Title: Electron transfer flavoprotein subunit alpha, mitochondrial (ETFA), Felis catus

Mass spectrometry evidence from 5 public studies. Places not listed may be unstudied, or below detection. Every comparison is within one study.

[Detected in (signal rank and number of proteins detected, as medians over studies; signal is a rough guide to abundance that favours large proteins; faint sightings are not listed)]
- heart — rank 51 of 530 (1 study)
- oocytes — rank 130 of 3200 (1 study)
- renal cortex — rank 130 of 2600 (1 study)
- renal medulla — rank 120 of 2400 (1 study)
- brain — rank 260 of 1300 (1 study)
- skeletal muscle — rank 330 of 2100 (1 study)
- adipose tissue — rank 250 of 350 (1 study)
- connective tissue — rank 740 of 1800 (1 study)